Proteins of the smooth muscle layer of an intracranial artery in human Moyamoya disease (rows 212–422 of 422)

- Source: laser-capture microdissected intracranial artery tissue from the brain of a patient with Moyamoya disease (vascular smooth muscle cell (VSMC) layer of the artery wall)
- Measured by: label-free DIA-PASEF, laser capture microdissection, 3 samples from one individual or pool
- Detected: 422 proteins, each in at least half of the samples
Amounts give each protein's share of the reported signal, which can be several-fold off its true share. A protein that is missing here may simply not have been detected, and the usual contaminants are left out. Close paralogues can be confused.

212. FLNC Filamin-C: 570 ppm
213. TKT Transketolase: 570 ppm
214. RRAS Ras-related protein R-Ras: 570 ppm
215. S100A4 Protein S100-A4: 560 ppm
216. LASP1 LIM and SH3 domain protein 1: 560 ppm
217. PEBP1 Phosphatidylethanolamine-binding protein 1: 560 ppm
218. CSTB Cystatin-B: 560 ppm
219. TUBB4B Tubulin beta-4B chain: 550 ppm
220. PSMB2 Proteasome subunit beta type-2: 550 ppm
221. SOD3 Extracellular superoxide dismutase [Cu-Zn]: 540 ppm
222. HSP90B1 Endoplasmin: 540 ppm
223. HADHB Trifunctional enzyme subunit beta, mitochondrial: 530 ppm
224. HSP90AA1 Heat shock protein HSP 90-alpha: 520 ppm
225. HNRNPA2B1 Heterogeneous nuclear ribonucleoproteins A2/B1: 510 ppm
226. PRDX6 Peroxiredoxin-6: 500 ppm
227. LMNB2 Lamin-B2: 500 ppm
228. RAB11A/RAB11B Ras-related protein Rab-11A: 500 ppm
229. ADIRF Adipogenesis regulatory factor: 500 ppm
230. AHCY Adenosylhomocysteinase: 500 ppm
231. MYH7 Myosin-7: 500 ppm
232. ARPC4 Actin-related protein 2/3 complex subunit 4: 500 ppm
233. UMOD Uromodulin: 490 ppm
234. HSP90AB1 Heat shock protein HSP 90-beta: 490 ppm
235. VDAC2 Non-selective voltage-gated ion channel VDAC2: 480 ppm
236. VAT1 Synaptic vesicle membrane protein VAT-1 homolog: 480 ppm
237. SOD1 Superoxide dismutase [Cu-Zn]: 480 ppm, detected in 2 of 3
238. CTSA Lysosomal protective protein: 480 ppm
239. FBLN2 Fibulin-2: 480 ppm, detected in 2 of 3
240. GNAI2 Guanine nucleotide-binding protein G(i) subunit alpha-2: 480 ppm
241. COL5A2 Collagen alpha-2(V) chain: 470 ppm
242. LAMP2 Lysosome-associated membrane glycoprotein 2: 460 ppm
243. TNS1 Tensin-1: 440 ppm
244. HSPA2 Heat shock-related 70 kDa protein 2: 440 ppm
245. MYLK Myosin light chain kinase, smooth muscle: 440 ppm
246. COL8A2 Collagen alpha-2(VIII) chain: 440 ppm
247. PGK1 Phosphoglycerate kinase 1: 440 ppm
248. ANXA11 Annexin A11: 430 ppm
249. ILK Scaffold protein ILK: 430 ppm
250. IDH1 Isocitrate dehydrogenase [NADP] cytoplasmic: 430 ppm
251. CA1 Carbonic anhydrase 1: 430 ppm
252. MAOA Amine oxidase [flavin-containing] A: 430 ppm
253. COL12A1 Collagen alpha-1(XII) chain: 420 ppm
254. IQGAP1 Ras GTPase-activating-like protein IQGAP1: 410 ppm
255. DCXR L-xylulose reductase: 400 ppm
256. YWHAG 14-3-3 protein gamma: 390 ppm
257. RAB1A/RAB1B Ras-related protein Rab-1A: 380 ppm
258. GPI Glucose-6-phosphate isomerase: 380 ppm
259. VCP Transitional endoplasmic reticulum ATPase: 380 ppm
260. ORM1/ORM2 Alpha-1-acid glycoprotein 1: 380 ppm
261. NUDT5 ADP-sugar pyrophosphatase: 370 ppm
262. MDH2 Malate dehydrogenase, mitochondrial: 370 ppm
263. SDR9C7 Short-chain dehydrogenase/reductase family 9C member 7: 360 ppm
264. SNRPD3 Small nuclear ribonucleoprotein Sm D3: 360 ppm, detected in 2 of 3
265. MUSTN1 Musculoskeletal embryonic nuclear protein 1: 360 ppm
266. SERPINB8 Serpin B8: 360 ppm, detected in 2 of 3
267. FMOD Fibromodulin: 360 ppm
268. GSTP1 Glutathione S-transferase P: 360 ppm
269. ELN Elastin: 350 ppm, detected in 2 of 3
270. NME1/NME2 Nucleoside diphosphate kinase A: 350 ppm
271. PLBD1 Phospholipase B-like 1: 340 ppm, detected in 2 of 3
272. ALDH9A1 4-trimethylaminobutyraldehyde dehydrogenase: 340 ppm
273. RPL22 Large ribosomal subunit protein eL22: 340 ppm
274. PDLIM5 PDZ and LIM domain protein 5: 340 ppm
275. EIF4A1/EIF4A2 Eukaryotic initiation factor 4A-I: 340 ppm
276. DPYSL2 Dihydropyrimidinase-related protein 2: 340 ppm
277. VDAC1 Non-selective voltage-gated ion channel VDAC1: 340 ppm
278. PNP Purine nucleoside phosphorylase: 340 ppm
279. TUFM Elongation factor Tu, mitochondrial: 330 ppm, detected in 2 of 3
280. ANXA7 Annexin A7: 330 ppm
281. ME1 NADP-dependent malic enzyme: 330 ppm
282. CS Citrate synthase, mitochondrial: 330 ppm
283. PHB2 Prohibitin-2: 320 ppm
284. LGALS3BP Galectin-3-binding protein: 320 ppm
285. DPYSL3 Dihydropyrimidinase-related protein 3: 320 ppm
286. MB Myoglobin: 310 ppm
287. HP Haptoglobin: 310 ppm
288. IGHM Immunoglobulin heavy constant mu: 310 ppm
289. PRDX3 Thioredoxin-dependent peroxide reductase, mitochondrial: 310 ppm, detected in 2 of 3
290. AEBP1 Adipocyte enhancer-binding protein 1: 310 ppm, detected in 2 of 3
291. CAPZB F-actin-capping protein subunit beta: 300 ppm
292. ZYX Zyxin: 300 ppm, detected in 2 of 3
293. SEPTIN7 Septin-7: 300 ppm
294. STOM Stomatin: 290 ppm
295. TMEM43 Transmembrane protein 43: 290 ppm
296. ARPC2 Actin-related protein 2/3 complex subunit 2: 290 ppm
297. YWHAE 14-3-3 protein epsilon: 280 ppm, detected in 2 of 3
298. TNXB Tenascin-X: 280 ppm, detected in 2 of 3
299. PSMB3 Proteasome subunit beta type-3: 280 ppm, detected in 2 of 3
300. SORBS1 Sorbin and SH3 domain-containing protein 1: 280 ppm
301. PARK7 Parkinson disease protein 7: 270 ppm
302. SYNPO2 Synaptopodin-2: 270 ppm
303. CRIP2 Cysteine-rich protein 2: 270 ppm
304. PYGB Glycogen phosphorylase, brain form: 270 ppm
305. YWHAQ 14-3-3 protein theta: 270 ppm, detected in 2 of 3
306. GDI2 Rab GDP dissociation inhibitor beta: 270 ppm
307. LTBP2 Latent-transforming growth factor beta-binding protein 2: 260 ppm, detected in 2 of 3
308. ISYNA1 Inositol-3-phosphate synthase 1: 260 ppm
309. GOT1 Aspartate aminotransferase, cytoplasmic: 260 ppm, detected in 2 of 3
310. PDIA3 Protein disulfide-isomerase A3: 260 ppm, detected in 2 of 3
311. CTSH Pro-cathepsin H: 260 ppm, detected in 2 of 3
312. HNRNPK Heterogeneous nuclear ribonucleoprotein K: 250 ppm
313. CLTC Clathrin heavy chain 1: 250 ppm
314. RPL7A Large ribosomal subunit protein eL8: 250 ppm
315. KANK2 KN motif and ankyrin repeat domain-containing protein 2: 240 ppm
316. ZG16B Pancreatic adenocarcinoma up-regulated factor: 240 ppm
317. ASPN Asporin: 240 ppm, detected in 2 of 3
318. QSOX1 Sulfhydryl oxidase 1: 240 ppm, detected in 2 of 3
319. PDLIM7 PDZ and LIM domain protein 7: 240 ppm
320. PALLD Palladin: 240 ppm, detected in 2 of 3
321. THBS1 Thrombospondin-1: 240 ppm
322. AMY1B/AMY1C/AMY1A Alpha-amylase 1B: 240 ppm, detected in 2 of 3
323. ITIH2 Inter-alpha-trypsin inhibitor heavy chain H2: 230 ppm
324. YWHAB 14-3-3 protein beta/alpha: 230 ppm
325. HNRNPH3 Heterogeneous nuclear ribonucleoprotein H3: 220 ppm
326. A2M Alpha-2-macroglobulin: 220 ppm
327. YWHAH 14-3-3 protein eta: 220 ppm, detected in 2 of 3
328. OLFML3 Olfactomedin-like protein 3: 220 ppm, detected in 2 of 3
329. SRI Sorcin: 220 ppm
330. ITGB1 Integrin beta-1: 210 ppm
331. FBLN1 Fibulin-1: 210 ppm, detected in 2 of 3
332. CCT8 T-complex protein 1 subunit theta: 210 ppm
333. RO60 RNA-binding protein RO60: 210 ppm, detected in 2 of 3
334. HARS1 Histidine--tRNA ligase, cytoplasmic: 210 ppm
335. GLIPR2 Golgi-associated plant pathogenesis-related protein 1: 210 ppm
336. PDLIM2 PDZ and LIM domain protein 2: 200 ppm
337. PPP1R14A Protein phosphatase 1 regulatory subunit 14A: 200 ppm
338. CRIP1 Cysteine-rich protein 1: 200 ppm, detected in 2 of 3
339. TPD52L2 Tumor protein D54: 200 ppm
340. ARHGDIA Rho GDP-dissociation inhibitor 1: 200 ppm
341. CD59 CD59 glycoprotein: 200 ppm
342. GLUD1/GLUD2 Glutamate dehydrogenase 1, mitochondrial: 200 ppm
343. CAPN2 Calpain-2 catalytic subunit: 190 ppm, detected in 2 of 3
344. TNC Tenascin: 190 ppm, detected in 2 of 3
345. PDLIM1 PDZ and LIM domain protein 1: 190 ppm, detected in 2 of 3
346. GGT5 Glutathione hydrolase 5 proenzyme: 190 ppm, detected in 2 of 3
347. LTBP1 Latent-transforming growth factor beta-binding protein 1: 180 ppm, detected in 2 of 3
348. SLMAP Sarcolemmal membrane-associated protein: 180 ppm
349. SBSPON Somatomedin-B and thrombospondin type-1 domain-containing protein: 180 ppm
350. MYH2/MYH1 Myosin-2: 180 ppm, detected in 2 of 3
351. CALM1/CALM2/CALM3 Calmodulin-1: 180 ppm, detected in 2 of 3
352. RPL31 Large ribosomal subunit protein eL31: 180 ppm, detected in 2 of 3
353. SRSF2/SRSF8 Serine/arginine-rich splicing factor 2: 180 ppm, detected in 2 of 3
354. SLC25A3 Solute carrier family 25 member 3: 170 ppm
355. PRKG1 cGMP-dependent protein kinase 1: 170 ppm, detected in 2 of 3
356. EMD Emerin: 170 ppm, detected in 2 of 3
357. H1-10 Histone H1.10: 170 ppm
358. SERPINB6 Serpin B6: 170 ppm, detected in 2 of 3
359. NPEPPS/NPEPPSL1 Puromycin-sensitive aminopeptidase: 170 ppm
360. ACTR2 Actin-related protein 2: 170 ppm, detected in 2 of 3
361. CD9 CD9 antigen: 160 ppm, detected in 2 of 3
362. AKR1C3/AKR1C1 Aldo-keto reductase family 1 member C3: 160 ppm, detected in 2 of 3
363. DPT Dermatopontin: 160 ppm, detected in 2 of 3
364. SPTAN1 Spectrin alpha chain, non-erythrocytic 1: 160 ppm, detected in 2 of 3
365. ESD S-formylglutathione hydrolase: 160 ppm, detected in 2 of 3
366. CAP1 Adenylyl cyclase-associated protein 1: 160 ppm
367. RPN1 Dolichyl-diphosphooligosaccharide--protein glycosyltransferase subunit 1: 160 ppm, detected in 2 of 3
368. ITIH4 Inter-alpha-trypsin inhibitor heavy chain H4: 160 ppm
369. KLK10 Kallikrein-10: 150 ppm, detected in 2 of 3
370. ADH5 Alcohol dehydrogenase class-3: 150 ppm, detected in 2 of 3
371. CSRP2 Cysteine and glycine-rich protein 2: 150 ppm, detected in 2 of 3
372. UQCRC1 Cytochrome b-c1 complex subunit 1, mitochondrial: 150 ppm
373. PRH1 Salivary acidic proline-rich phosphoprotein 1/2: 150 ppm, detected in 2 of 3
374. STAB1 Stabilin-1: 150 ppm, detected in 2 of 3
375. TGFB1I1 Transforming growth factor beta-1-induced transcript 1 protein: 150 ppm, detected in 2 of 3
376. ITGA1 Integrin alpha-1: 140 ppm
377. RPLP0/RPLP0P6 Large ribosomal subunit protein uL10: 140 ppm
378. FASN Fatty acid synthase: 140 ppm, detected in 2 of 3
379. RPL14 Large ribosomal subunit protein eL14: 140 ppm
380. LAMA4 Laminin subunit alpha-4: 140 ppm, detected in 2 of 3
381. RAB10 Ras-related protein Rab-10: 140 ppm
382. CAPZA2/CAPZA1 F-actin-capping protein subunit alpha-2: 130 ppm, detected in 2 of 3
383. TTR Transthyretin: 130 ppm
384. RPS15A Small ribosomal subunit protein uS8: 130 ppm
385. PPIB Peptidyl-prolyl cis-trans isomerase B: 120 ppm, detected in 2 of 3
386. TMEM109 Voltage-gated monoatomic cation channel TMEM109: 120 ppm, detected in 2 of 3
387. F9 Coagulation factor IX: 120 ppm
388. SPTBN1 Spectrin beta chain, non-erythrocytic 1: 120 ppm, detected in 2 of 3
389. ALDH2 Aldehyde dehydrogenase, mitochondrial: 120 ppm, detected in 2 of 3
390. DYNC1H1 Cytoplasmic dynein 1 heavy chain 1: 120 ppm
391. RPS4X/RPS4Y1 Small ribosomal subunit protein eS4, X isoform: 120 ppm, detected in 2 of 3
392. ARF3/ARF1 ADP-ribosylation factor 3: 120 ppm
393. SORBS3 Vinexin: 110 ppm, detected in 2 of 3
394. RPL4 Large ribosomal subunit protein uL4: 110 ppm, detected in 2 of 3
395. BPIFA1 BPI fold-containing family A member 1: 110 ppm, detected in 2 of 3
396. TUBB6/TUBB3 Tubulin beta-6 chain: 110 ppm, detected in 2 of 3
397. ITIH1 Inter-alpha-trypsin inhibitor heavy chain H1: 110 ppm, detected in 2 of 3
398. RPL13 Large ribosomal subunit protein eL13: 100 ppm, detected in 2 of 3
399. RPL18 Large ribosomal subunit protein eL18: 100 ppm, detected in 2 of 3
400. P4HB Protein disulfide-isomerase: 100 ppm
401. ARHGAP1 Rho GTPase-activating protein 1: 100 ppm, detected in 2 of 3
402. UBA1 Ubiquitin-like modifier-activating enzyme 1: 96 ppm, detected in 2 of 3
403. RPL27A Large ribosomal subunit protein uL15: 96 ppm
404. RAB7A Ras-related protein Rab-7a: 95 ppm, detected in 2 of 3
405. RPS16 Small ribosomal subunit protein uS9: 94 ppm, detected in 2 of 3
406. NME2 Nucleoside diphosphate kinase B: 94 ppm
407. CBR1/CBR3 Carbonyl reductase [NADPH] 1: 91 ppm, detected in 2 of 3
408. DDAH2 Putative hydrolase DDAH2: 90 ppm, detected in 2 of 3
409. NPNT Nephronectin: 85 ppm, detected in 2 of 3
410. RPL11 Large ribosomal subunit protein uL5: 82 ppm, detected in 2 of 3
411. CD151 CD151 antigen: 82 ppm
412. CYFIP1/CYFIP2 Cytoplasmic FMR1-interacting protein 1: 77 ppm
413. CNN3 Calponin-3: 74 ppm, detected in 2 of 3
414. GLRX Glutaredoxin-1: 73 ppm, detected in 2 of 3
415. SDCBP Syntenin-1: 67 ppm
416. RACK1 Small ribosomal subunit protein RACK1: 60 ppm, detected in 2 of 3
417. PLS3 Plastin-3: 57 ppm
418. UBE2N/UBE2NL Ubiquitin-conjugating enzyme E2 N: 55 ppm, detected in 2 of 3
419. ESYT1 Extended synaptotagmin-1: 52 ppm
420. CCT7 T-complex protein 1 subunit eta: 50 ppm, detected in 2 of 3
421. RPS7 Small ribosomal subunit protein eS7: 28 ppm
422. TYMP Thymidine phosphorylase: 28 ppm, detected in 2 of 3